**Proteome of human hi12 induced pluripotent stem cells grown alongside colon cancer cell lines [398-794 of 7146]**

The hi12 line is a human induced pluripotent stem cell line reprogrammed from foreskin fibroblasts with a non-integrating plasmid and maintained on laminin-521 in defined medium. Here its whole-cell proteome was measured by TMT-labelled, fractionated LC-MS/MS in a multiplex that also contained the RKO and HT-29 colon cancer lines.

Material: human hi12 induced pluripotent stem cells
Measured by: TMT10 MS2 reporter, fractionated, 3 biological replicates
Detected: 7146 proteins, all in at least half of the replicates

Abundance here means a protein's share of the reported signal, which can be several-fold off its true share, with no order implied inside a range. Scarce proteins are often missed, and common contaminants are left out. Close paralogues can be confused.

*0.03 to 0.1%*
gene name	accession
ABCE1	P61221
ABCF2	Q9UG63
ACTC1	P68032
ADD1	P35611
ADH5	P11766
ADSL	P30566
ADSS2	P30520
AFG3L2	Q9Y4W6
AGRN	O00468
AHCTF1	Q8WYP5
AKAP13	Q12802
AKAP9	Q99996
AKR1B1	P15121
ANXA5	P08758
AP2A1	O95782
AP2M1	Q96CW1
APEH	P13798
APEX1	P27695
ARCN1	P48444
ARFGEF1	Q9Y6D6
ARHGEF2	Q92974
ARID1A	O14497
ARID3B	Q8IVW6
ASNS	P08243
ATAD3B	Q5T9A4
ATRX	P46100
ATXN10	Q9UBB4
BCLAF1	Q9NYF8
BIRC6	Q9NR09
BMS1	Q14692
BTF3	P20290
BZW1	Q7L1Q6
CAPRIN1	Q14444
CAPZB	B1AK87
CARMIL1	Q5VZK9
CARS1	P49589
CCAR1	Q8IX12
CCDC6	Q16204
CCDC88A	Q3V6T2
CCDC88C	Q9P219
CD2AP	Q9Y5K6
CDC37	Q16543
CDC5L	Q99459
CELF1	Q92879
CHAF1A	Q13111
CHAMP1	Q96JM3
CHD1	O14646
CHD8	Q9HCK8
CKB	P12277
CLIP1	P30622
CLUH	I3L2B0
CNDP2	Q96KP4
CNN3	Q15417
COPB2	P35606
CPSF1	Q10570
CPSF2	Q9P2I0
CRABP1	P29762
CSRP2	Q16527
CTNNB1	P35222
CTNND1	O60716
CTPS1	P17812
CTTN	Q14247
CUL1	Q13616
CUL3	Q13618
DDB1	Q16531
DDX18	Q9NVP1
DDX19A	Q9NUU7
DDX23	Q9BUQ8
DDX24	Q9GZR7
DDX3Y	O15523
DDX42	Q86XP3
DHX16	O60231
DHX30	Q7L2E3
DLD	P09622
DNAJA2	O60884
DNAJC2	Q99543
DNM1L	O00429
DNMT3A	Q9Y6K1
DNTTIP2	Q5QJE6
DPP3	Q9NY33
DPPA4	Q7L190
E7EVH7	E7EVH7
EDC4	Q6P2E9
EEF1D	E9PRY8
EEF1G	P26641
EIF2S1	P05198
EIF3D	O15371
EIF3L	Q9Y262
EIF4G3	O43432
EIF4H	Q15056
EIF5	P55010
ERC1	Q8IUD2
ERCC6L	Q2NKX8
ERP29	P30040
ESF1	Q9H501
EXOSC10	Q01780
FABP5	Q01469
FARSB	Q9NSD9
FERMT2	Q96AC1
FKBP3	Q00688
FKBP4	Q02790
FKBP5	Q13451
FLII	Q13045
FNBP1L	Q5T0N5
FSTL1	Q12841
FTL	P02792
FXR1	P51114
G3BP1	Q13283
GALNT2	Q10471
GALNT7	Q86SF2
GANAB	Q14697
GARS1	P41250
GATAD2A	Q86YP4
GFPT1	Q06210
GIGYF2	Q6Y7W6
GLOD4	Q9HC38
GLUD1	P00367
GNL2	Q13823
GNL3	Q9BVP2
GOLGA2	Q08379
GPD2	P43304
GPI	P06744
GSPT1	P15170
GTF2F1	P35269
GTPBP4	Q9BZE4
GULP1	Q9UBP9
HADHA	P40939
HCFC1	P51610
HDGFL2	Q7Z4V5
HEATR1	Q9H583
HK2	P52789
HMMR	O75330
HNRNPDL	O14979
HNRNPR	O43390
HNRNPUL1	Q9BUJ2
HSPA2	P54652
HTATSF1	O43719
IARS1	P41252
IK	Q13123
INCENP	Q9NQS7
ITGA6	P23229
ITGB1	P05556
KARS1	Q15046
KDM3B	Q7LBC6
KHDRBS1	Q07666
KIF15	Q9NS87
KIF20B	Q96Q89
KIF23	Q02241
KIF2C	Q99661
KNOP1	Q1ED39
KPNA2	P52292
KRT19	P08727
LASP1	Q14847
LIG3	P49916
LIN28A	Q9H9Z2
LLGL1	Q15334
LMAN1	P49257
LMNA	P02545
LONP1	P36776
LRBA	P50851
LRRFIP1	Q32MZ4
LTA4H	P09960
LUC7L	Q9NQ29
LUC7L2	Q9Y383
LUC7L3	O95232
MAD1L1	Q9Y6D9
MAP4K4	A0A0D9SEY1
MAP7	Q14244
MARS1	P56192
MDC1	Q14676
MDH2	P40926
MIS18A	Q9NYP9
MLH1	P40692
MTHFD1L	Q6UB35
MYBBP1A	Q9BQG0
MYEF2	Q9P2K5
MYO18A	Q92614
MYO1C	O00159
MYO6	Q9UM54
NARS1	O43776
NCAPD2	Q15021
NCAPH	Q15003
NDC80	O14777
NDUFS1	P28331
NHERF1	O14745
NME2	P22392
NOC2L	Q9Y3T9
NOL6	Q9H6R4
NOMO3	P69849
NOP14	P78316
NOP2	P46087
NOP56	O00567
NOP58	Q9Y2X3
NPEPPS	P55786
NSF	P46459
NSUN2	Q08J23
NUCB1	Q02818
NUDC	Q9Y266
NUP205	Q92621
NUP50	Q9UKX7
NUP98	P52948
OGA	O60502
OPA1	O60313
PACSIN2	Q9UNF0
PBRM1	Q86U86
PCBP2	Q15366
PCK2	Q16822
PCNA	P12004
PCNP	Q8WW12
PDHA1	P08559
PDHB	P11177
PDIA6	Q15084
PDLIM1	O00151
PDS5B	Q9NTI5
PES1	O00541
PFN1	P07737
PHB2	Q99623
PHF3	Q92576
PIK3C2A	O00443
PLAA	Q9Y263
PLCG1	P19174
PLEKHA5	Q9HAU0
POLA1	P09884
POLD1	P28340
POLR2B	P30876
POR	P16435
PPAN	Q9NQ55
PPL	O60437
PPP5C	P53041
PRKCSH	P14314
PRPF3	O43395
PRPF40A	O75400
PRRC2B	Q5JSZ5
PSMA1	P25786
PSMC1	P62191
PSMC2	P35998
PSMC5	P62195
PSMC6	P62333
PSMD11	O00231
PSMD12	O00232
PSMD6	Q15008
PSPC1	Q8WXF1
PTBP1	P26599
PTPN23	Q9H3S7
PUF60	Q9UHX1
PUM1	Q14671
PYGB	P11216
QSER1	Q2KHR3
RAB13	P51153
RAB1A	P62820
RABEP1	Q15276
RAN	P62826
RANGAP1	P46060
RBBP6	Q7Z6E9
RBM12	Q9NTZ6
RBM14	Q96PK6
RBM28	Q9NW13
RBM4	Q9BWF3
RBPMS	Q93062
RCN1	Q15293
RFC1	P35251
RNF213	Q63HN8
RNF40	O75150
RNMT	O43148
RPA1	P27694
RPL10	P27635
RPL10A	P62906
RPL11	P62913
RPL13	P26373
RPL13A	P40429
RPL17	P18621
RPL24	P83731
RPL30	P62888
RPL34	P49207
RPL35A	P18077
RPL6	Q02878
RPL7	P18124
RPL7A	P62424
RPL8	P62917
RPS11	P62280
RPS12	P25398
RPS13	P62277
RPS19	P39019
RPS2	P15880
RPS3	P23396
RPS5	P46782
RPS8	P62241
RPS9	P46781
RRP12	Q5JTH9
RRP1B	Q14684
RRS1	Q15050
RSF1	Q96T23
RSL1D1	O76021
RTRAF	Q9Y224
RUVBL1	Q9Y265
SAE1	Q9UBE0
SAFB2	Q14151
SALL4	Q9UJQ4
SARNP	P82979
SARS1	P49591
SART1	O43290
SART3	Q15020
SEC23IP	Q9Y6Y8
SEC31A	O94979
SEPTIN2	Q15019
SF3A1	Q15459
SF3B3	Q15393
SH3GL1	Q99961
SH3PXD2B	A1X283
SHMT2	P34897
SIN3A	Q96ST3
SIRT1	Q96EB6
SLC2A3/SLC2A14	P11169
SLC3A2	P08195
SLK	Q9H2G2
SMARCA1	P28370
SMCHD1	A6NHR9
SNRNP70	P08621
SPAG9	O60271
SPECC1L	Q69YQ0
SRP54	P61011
SRP68	Q9UHB9
SRSF1	Q07955
SRSF3	P84103
SRSF6	Q13247
SSRP1	Q08945
STAU1	O95793
STRAP	Q9Y3F4
SUGT1	Q9Y2Z0
SUPT5H	O00267
SUPT6H	Q7KZ85
SWAP70	Q9UH65
SYMPK	Q92797
TACC3	Q9Y6A5
TBCB	Q99426
TBCE	Q15813
TCEA1	P23193
TFAM	Q00059
TIMM44	O43615
TMPO	P42166
TNPO1	Q92973
TPI1	P60174
TPM4	P67936
TPP2	P29144
TPX2	Q9ULW0
TRA2B	P62995
TRAP1	Q12931
TRIM24	O15164
TRIP11	Q15643
TRIP12	Q14669
TTC1	Q99614
TTK	P33981
TUBB3	Q13509
TUFM	P49411
U2AF2	P26368
U2SURP	O15042
UBA2	Q9UBT2
UBA6	A0AVT1
UBE2O	Q9C0C9
UBE4B	O95155
UBR5	E7EMW7
UGGT1	Q9NYU2
USP5	P45974
UTP14A	Q9BVJ6
UTP20	O75691
VASP	P50552
VBP1	P61758
VDAC1	P21796
WARS1	P23381
WNK1	Q9H4A3
XPO1	O14980
XPO5	Q9HAV4
YLPM1	P49750
YTHDF2	Q9Y5A9
YWHAG	P61981
YWHAQ	P27348
ZC3H15	Q8WU90
ZC3H18	Q86VM9
ZFR	Q96KR1
ZMYM3	Q14202
ZMYM4	Q5VZL5
ZNF462	Q96JM2
ZNF532	Q9HCE3

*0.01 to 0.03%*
symbol	accession
ADNP	Q9H2P0
DIAPH3	Q9NSV4
HDGF	P51858
HNRNPF	P52597
JARID2	Q92833
MTA2	O94776
PSME4	Q14997
PYGL	P06737
RPS18	P62269
RTF1	Q92541
SHTN1	A0MZ66
SKP1	P63208
SLC25A6	P12236
SMARCE1	Q969G3